**Orotate phosphoribosyltransferase (pyrE) in Proteus mirabilis**

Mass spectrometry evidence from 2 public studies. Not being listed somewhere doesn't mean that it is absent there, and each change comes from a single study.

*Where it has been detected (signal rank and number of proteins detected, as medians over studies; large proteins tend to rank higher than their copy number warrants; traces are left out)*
* cultured cells — no. 360 of 1700 (1 study)
* biofilm (Proteus mirabilis with Enterococcus faecalis) — no. 1300 of 5000 (1 study)
* biofilm (Proteus mirabilis with Escherichia coli) — no. 1500 of 5300 (1 study)
* biofilm (Proteus mirabilis with Escherichia coli with Enterococcus faecalis) — no. 1600 of 5700 (1 study)